At4g01037 (Protein WHAT'S THIS FACTOR 1 homolog, chloroplastic) in Arabidopsis thaliana

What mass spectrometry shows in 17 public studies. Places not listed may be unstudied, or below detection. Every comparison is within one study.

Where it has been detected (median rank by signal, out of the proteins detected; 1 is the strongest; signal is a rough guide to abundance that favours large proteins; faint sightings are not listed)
  whole plant  #2200 of 7700 (2 studies, 1800 to 2600)
  seedling  #1900 of 4700 (9 studies, middle half 1500 to 2200)
  shoot  #2100 of 3700 (1 study)
  leaf  #2200 of 3800 (2 studies, 2100 to 2200)

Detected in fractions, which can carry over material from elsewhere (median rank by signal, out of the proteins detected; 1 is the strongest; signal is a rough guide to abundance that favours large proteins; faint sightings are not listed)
  leaf, membranes  #370 of 1500 (1 study)

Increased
  clpc1 mutant vs wild type — seedlings of Arabidopsis thaliana Col-0 — 2.8x (n=3)
  gun1-101 clpc1 double mutant (20 days) vs wild type (11 days) — seedlings of Arabidopsis thaliana Col-0 — 2.2x (n=3)
  24 h white light vs 0 h (etiolated) — whole seedlings of Arabidopsis thaliana Col-0 grown 3 days in the dark — 6x (n=3)
  72 h white light vs 0 h (etiolated) — whole seedlings of Arabidopsis thaliana Col-0 grown 3 days in the dark — 14x (n=3)
  heterozygous uS10c deletion vs wild type — 3-day-old Arabidopsis thaliana seedlings — quantified only in uS10c het (n=3)
  proUBQ10::sfGFP-MfnG (OMY-producing) vs wild type — shoots of 14-day-old Arabidopsis thaliana seedlings grown on MS Gelzan plates — 2.1x (n=3)

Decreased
  150 mM NaCl for 2 days vs untreated, in Col-0 — seedlings of Arabidopsis thaliana Col-0 — 3.6x (n=3)
  lincomycin vs untreated, in Col-0 — 6-day-old Arabidopsis thaliana Col-0 seedlings — 1.7x (n=3)
  carbon starvation vs control with carbon — Arabidopsis thaliana Col-0 plants — 13x (n=4)
  nitrogen starvation vs control with nitrogen — Arabidopsis thaliana Col-0 plants — 7.1x (n=4)
  carbon starvation vs control with carbon, in atg5 knockout — Arabidopsis thaliana plants — 11x (n=4)
  nitrogen starvation vs control with nitrogen, in atg5 knockout — Arabidopsis thaliana plants — quantified only in atg5 control (n=4); this study has 2 more such comparisons